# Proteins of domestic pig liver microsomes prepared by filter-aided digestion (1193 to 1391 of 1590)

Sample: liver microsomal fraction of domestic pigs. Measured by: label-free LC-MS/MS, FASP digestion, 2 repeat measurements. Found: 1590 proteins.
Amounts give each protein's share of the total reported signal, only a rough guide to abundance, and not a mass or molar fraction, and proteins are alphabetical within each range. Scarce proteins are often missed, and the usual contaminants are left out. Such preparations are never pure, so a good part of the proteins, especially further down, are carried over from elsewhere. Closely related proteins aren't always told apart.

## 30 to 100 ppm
ABCC2 – ATP binding cassette subfamily C member 2
ACOT4 – Acyl-CoA thioesterase 4
AFMID – Kynurenine formamidase
ATP6V1E1 – ATPase H+ transporting V1 subunit E1
BET1 – Uncharacterized protein
CISD1 – CDGSH iron sulfur domain 1
COQ6 – Ubiquinone biosynthesis monooxygenase COQ6, mitochondrial
DDC – Aromatic-L-amino-acid decarboxylase
MYL6 – Myosin light polypeptide 6
PDCD6IP – Programmed cell death 6 interacting protein
PLEC – Plectin
PREP – Prolyl endopeptidase
SLCO2B1 – Solute carrier organic anion transporter family member
TTC36 – Tetratricopeptide repeat domain 36
ZC3HAV1 – Zinc finger CCCH-type antiviral protein 1

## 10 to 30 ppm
A0A287BMA5 – Uncharacterized protein
ABCA6 – ATP binding cassette subfamily A member 6
ABI1 – Abl interactor 1
ACAD10 – Uncharacterized protein
AGMAT – Agmatinase
AHSG – Alpha-2-HS-glycoprotein
AK3L1 – Adenylate kinase 4, mitochondrial
AMBP – Protein AMBP
AMT – Aminomethyltransferase
ARL3 – ADP-ribosylation factor-like protein 3
ARPC1B – Actin-related protein 2/3 complex subunit
ARPC5L – Actin-related protein 2/3 complex subunit 5
ATP2B1 – Plasma membrane calcium-transporting ATPase 1
ATP2B4 – Calcium-transporting ATPase
BPHL – Valacyclovir hydrolase precursor
BSG – Basigin precursor
C19orf10 – Myeloid derived growth factor
C19orf66 – Repressor of yield of DENV protein
C2orf72 – Chromosome 2 open reading frame 72
C8G – Complement component C8 gamma chain precursor
CAMK2D – Calcium/calmodulin-dependent protein kinase type II subunit delta
CAPRIN1 – Cell cycle associated protein 1
CARS2 – Cysteinyl-tRNA synthetase 2, mitochondrial
CASP7 – Caspase 7
CCDC47 – Coiled-coil domain containing 47
CD14 – Monocyte differentiation antigen CD14
CHMP4B – Charged multivesicular body protein 4B
CLEC4G – C-type lectin domain family 4 member G
CLIC4 – Chloride intracellular channel protein
CLINT1 – Clathrin interactor 1
CLPP – ATP-dependent Clp protease proteolytic subunit
COPS6 – COP9 signalosome complex subunit 6
COPS7A – COP9 signalosome subunit 7A
CORO1B – Coronin
CPSF7 – Cleavage and polyadenylation specific factor 7
CSNK1A1 – Casein kinase I isoform alpha
CUL1 – Cullin 1
CUL2 – Cullin 2
CYB5R1 – NADH-cytochrome b5 reductase
CYFIP2 – Cytoplasmic FMR1-interacting protein
DAG1 – Dystroglycan 1
DAP3 – Death associated protein 3
DAZAP1 – DAZ-associated protein 1
DDAH1 – Dimethylarginine dimethylaminohydrolase 1
DES – Desmin
DIAPH1 – Diaphanous related formin 1
DNAJA1 – DnaJ homolog subfamily A member 1
DOCK1 – Dedicator of cytokinesis 1
DYNC1LI1 – Dynein cytoplasmic 1 light intermediate chain 1
EFHD2 – EF-hand domain family member D2
EIF2B2 – Eukaryotic translation initiation factor 2B subunit beta
EIF4G1 – Eukaryotic translation initiation factor 4 gamma 1
ERCC6L2 – Uncharacterized protein
ERLIN2 – Erlin-2 precursor
F1S6P3 – 5-hydroxyisourate hydrolase
FAM98A – Family with sequence similarity 98 member A
FAM98B – Family with sequence similarity 98 member B
FBL – Fibrillarin
FKBP3 – Peptidylprolyl isomerase
FLII – FLII, actin remodeling protein
GARS – Glycyl-tRNA synthetase
GCA – Grancalcin
GCK – Phosphotransferase
GGH – Gamma-glutamyl hydrolase
GLO1 – Lactoylglutathione lyase
GLRX – Glutaredoxin-1
GMPR2 – GMP reductase
GNA13 – G protein subunit alpha 13
GNAQ – Guanine nucleotide-binding protein G(q) subunit alpha
GNPDA1 – Glucosamine-6-phosphate isomerase
HDAC1 – Histone deacetylase
HIP1R – Huntingtin interacting protein 1 related
HMGB2 – High mobility group protein B2
IBA57 – Putative transferase CAF17, mitochondrial
IDH3A – Isocitrate dehydrogenase
IDH3G – Isocitrate dehydrogenase
IMMT – MICOS complex subunit MIC60
ISG15 – ISG15 ubiquitin-like modifier
ISOC1 – Isochorismatase domain containing 1
KTN1 – Kinectin
LAMC1 – Laminin subunit gamma-1 precursor
LC8 – Dynein light chain
LGALS9 – Galectin
LIMS2 – LIM and senescent cell antigen-like-containing domain protein
LIPA – Lysosomal acid lipase/cholesteryl ester hydrolase precursor
LMNA – Prelamin-A/C
LOC100511905 – Uncharacterized protein
LOC100738684 – Malignant T-cell-amplified sequence
LPCAT3 – Lysophosphatidylcholine acyltransferase 3
LSM4 – LSM4 homolog, U6 small nuclear RNA and mRNA degradation associated
MAN2C1 – Mannosidase alpha class 2C member 1
MANF – Mesencephalic astrocyte-derived neurotrophic factor precursor
MAPK1 – Mitogen-activated protein kinase
MOGAT1 – Monoacylglycerol O-acyltransferase 1
MOGS – Mannosyl-oligosaccharide glucosidase
MRI1 – Methylthioribose-1-phosphate isomerase
MRPL13 – 39S ribosomal protein L13, mitochondrial
MRPL21 – Mitochondrial ribosomal protein L21
MRPL39 – Mitochondrial ribosomal protein L39
MRPL41 – Mitochondrial ribosomal protein L41
MRPL45 – Uncharacterized protein
MRPS10 – Mitochondrial ribosomal protein S10
MRPS21 – Uncharacterized protein
MRPS22 – Mitochondrial ribosomal protein S22
MRPS30 – Mitochondrial ribosomal protein S30
MRPS34 – 28S ribosomal protein S34, mitochondrial
MYL9 – Myosin regulatory light polypeptide 9
MYO1D – Myosin ID
NCBP1 – Nuclear cap binding protein subunit 1
NDUFA13 – NADH dehydrogenase
NDUFB9 – NADH:ubiquinone oxidoreductase subunit B9
NDUFS3 – NADH dehydrogenase
NIT1 – Nitrilase 1
NME1 – Nucleoside diphosphate kinase
NONO – Non-POU domain containing octamer binding
NOP58 – NOP58 ribonucleoprotein
NPEPPS – Aminopeptidase
OLFML1 – Uncharacterized protein
PABPN1 – Polyadenylate-binding protein 2
PAPSS2 – 3-phosphoadenosine 5-phosphosulfate synthase 2
PDS5B – PDS5 cohesin associated factor B
PGM2 – Phosphoglucomutase 2
PITPNB – Uncharacterized protein
PRMT5 – Protein arginine N-methyltransferase 5
PSMB6 – Proteasome subunit beta type
PTPRC – Protein tyrosine phosphatase, receptor type C
PYCR3 – Pyrroline-5-carboxylate reductase
RAC1 – Ras-related C3 botulinum toxin substrate 1
RHOG – Rho-related GTP-binding protein RhoG
RNF213 – Ring finger protein 213
RPL19 – Ribosomal protein L19
RPL26 – 60S ribosomal protein L26
RPL28 – Uncharacterized protein
RPL31 – Large ribosomal subunit protein eL31
RPL35 – Large ribosomal subunit protein uL29
RPL38 – Uncharacterized protein
RRAGC – c-Myc-binding protein
RTN4IP1 – Reticulon 4 interacting protein 1
SDF2L1 – Stromal cell derived factor 2 like 1
SDHC – Succinate dehydrogenase cytochrome b560 subunit, mitochondrial
SEC16A – Protein transport protein sec16
SEC24A – Protein transport protein Sec24A
SEC24C – SEC24 homolog C, COPII coat complex component
SEC24D – SEC24 homolog D, COPII coat complex component
SF3B2 – Splicing factor 3b subunit 2
SGPL1 – Sphingosine-1-phosphate lyase 1
SLC25A10 – Uncharacterized protein
SLC25A11 – Mitochondrial 2-oxoglutarate/malate carrier protein
SLC9A3R1 – Na(+)/H(+) exchange regulatory cofactor NHE-RF
SLC9A3R2 – Na(+)/H(+) exchange regulatory cofactor NHE-RF
SMARCC2 – SWI/SNF related, matrix associated, actin dependent regulator of chromatin subfamily c member 2
SMPDL3B – Sphingomyelin phosphodiesterase acid like 3B
SNRNP70 – Uncharacterized protein
SNRPA – U1 small nuclear ribonucleoprotein A
SNTB1 – Syntrophin beta 1
SNX1 – Uncharacterized protein
SNX6 – Sorting nexin-6
SNX9 – Sorting nexin
SORBS2 – Sorbin and SH3 domain-containing protein 2
SRPRA – SRP receptor alpha subunit
STAB1 – Stabilin 1
STAT2 – Signal transducer and activator of transcription 2
STAU1 – Staufen double-stranded RNA binding protein 1
STT3A – Dolichyl-diphosphooligosaccharide--protein glycosyltransferase subunit STT3A
SUGCT – Succinyl-CoA:glutarate-CoA transferase
SULT1E1 – Sulfotransferase
TAP1 – Antigen peptide transporter 1
TAT – Tyrosine aminotransferase
TECR – Trans-2,3-enoyl-CoA reductase
TFG – TRK-fused gene
TMED2 – Uncharacterized protein
TPT1 – Translationally-controlled tumor protein
TTLL12 – Tubulin tyrosine ligase like 12
TWF1 – Twinfilin actin binding protein 1
TXNRD2 – Thioredoxin reductase 2, mitochondrial
UACA – Uveal autoantigen with coiled-coil domains and ankyrin repeats
UMPS – Uridine monophosphate synthetase
UQCRB – Cytochrome b-c1 complex subunit 7
USO1 – USO1 vesicle transport factor
USP7 – Ubiquitin carboxyl-terminal hydrolase 7
VDAC3 – Non-selective voltage-gated ion channel VDAC3
VPS4B – Vacuolar protein sorting 4 homolog B
XPO1 – Exportin 1
ZBP1 – Z-DNA-binding protein 1